Proteins co-immunoprecipitated with cytoplasm-restricted FLAG-tagged RIPK2 versus control IgG in RIPK2-knockout human HEK293T cells

RIPK2 is a kinase that normally transmits NOD1/NOD2 signals to NF-κB and has been linked to c-Myc stabilization in metastatic prostate cancer. Here RIPK2-knockout HEK293T cells expressed a 3xFLAG-tagged RIPK2 fused to a nuclear export signal, which keeps the protein in the cytoplasm. Anti-FLAG immunoprecipitates were compared with control IgG immunoprecipitates by label-free mass spectrometry.

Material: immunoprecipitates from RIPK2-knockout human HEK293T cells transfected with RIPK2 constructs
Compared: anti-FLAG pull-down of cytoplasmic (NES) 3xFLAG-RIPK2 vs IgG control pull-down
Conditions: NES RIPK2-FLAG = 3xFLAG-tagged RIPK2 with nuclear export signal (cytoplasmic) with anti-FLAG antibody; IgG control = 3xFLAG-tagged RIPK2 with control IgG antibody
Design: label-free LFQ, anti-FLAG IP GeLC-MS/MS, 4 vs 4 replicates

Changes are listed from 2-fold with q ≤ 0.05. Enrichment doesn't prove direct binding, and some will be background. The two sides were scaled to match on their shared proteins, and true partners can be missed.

Of 364 proteins tested, 94 were enriched.

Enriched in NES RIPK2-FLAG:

| gene | fold |
| --- | --- |
| RIPK2 | 7800× |
| XPO1 | 31× |
| TUBB4B | 21× |
| GCN1 | 20× |
| NUP93 | 19× |
| USO1 | 18× |
| RARS1 | 15× |
| RUVBL2 | 14× |
| TRIM28 | 13× |
| ATP5F1B | 11× |
| GAPDH | 10× |
| CCT6A | 9.8× |
| GART | 9.6× |
| DDX5 | 9.6× |
| TRAP1 | 9.5× |
| PSMD3 | 9.1× |
| MTHFD1 | 8.4× |
| TIMM50 | 8.2× |
| TUBA1B/TUBA4A | 8× |
| CCT3 | 7.5× |
| YARS1 | 7.4× |
| DARS1 | 7.1× |
| PDCD6IP | 7.1× |
| SFXN1 | 7× |
| MCM7 | 6.7× |
| CSE1L | 6.6× |
| ATP2A2 | 6.3× |
| RPS18 | 5.9× |
| PKM | 5.6× |
| MCM3 | 5.6× |
| MCM2 | 5.3× |
| ATAD3A | 5.2× |
| TUBB | 5.1× |
| LRPPRC | 5× |
| TUFM | 4.8× |
| KPNA2 | 4.8× |
| EIF4A1 | 4.6× |
| PHGDH | 4.6× |
| COPA | 4.5× |
| HSD17B10 | 4.4× |
| HDHD5 | 4.2× |
| IMMT | 4.2× |
| RACK1 | 4× |
| MARS1 | 3.9× |
| NAA15 | 3.9× |
| ATP5F1A | 3.8× |
| RPLP2 | 3.7× |
| LARS1 | 3.7× |
| PRDX6 | 3.7× |
| MCM6 | 3.7× |
| NCLN | 3.4× |
| DNAJA1 | 3.3× |
| HSP90AB1 | 2.9× |
| AHSA1 | 2.9× |
| RUVBL1 | 2.8× |
| STOML2 | 2.8× |
| RAN | 2.8× |
| ARCN1 | 2.6× |
| EEF1A1P5/EEF1A1 | 2.5× |
| LDHB | 2.4× |
| SACM1L | 2.4× |
| SLC25A5 | 2.2× |
| CCT4 | 2.2× |

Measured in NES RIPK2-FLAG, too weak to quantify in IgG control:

| gene name | replicates detected |
| --- | --- |
| UQCRC2 | 4/4 |
| CTPS1 | 4/4 |
| QARS1 | 4/4 |
| SEC61A1 | 4/4 |
| DIS3 | 4/4 |
| CNOT1 | 4/4 |
| COPB1 | 4/4 |
| RPL9 | 4/4 |
| RPS10 | 4/4 |
| DDX19A | 4/4 |
| IPO5 | 4/4 |
| SLC16A1 | 4/4 |
| RPL27A | 4/4 |
| CLPX | 4/4 |
| XRCC6 | 4/4 |
| TUBB2A | 4/4 |
| PCBP2 | 4/4 |
| IDH3B | 4/4 |
| PPM1B | 4/4 |
| COPG1 | 4/4 |
| RPL21 | 4/4 |
| ABCF2 | 4/4 |
| SLC1A5 | 4/4 |
| RPS12 | 4/4 |
| XIAP | 4/4 |
| TRIM21 | 4/4 |
| LRRC40 | 4/4 |
| NAMPT | 4/4 |
| NPM3 | 4/4 |
| PRMT3 | 4/4 |
| CSK | 4/4 |

Exportin-1 (XPO1/CRM1), the receptor that recognizes leucine-rich nuclear export signals, is among the most enriched proteins, which fits the export tag on the bait. Other nucleocytoplasmic transport factors, including NUP93, CSE1L, KPNA2 and RAN, are also enriched. Abundant proteins such as GAPDH, tubulins, chaperonin subunits, tRNA synthetases and ribosomal proteins also score highly; these are frequent nonspecific co-purifiers and should be treated with caution.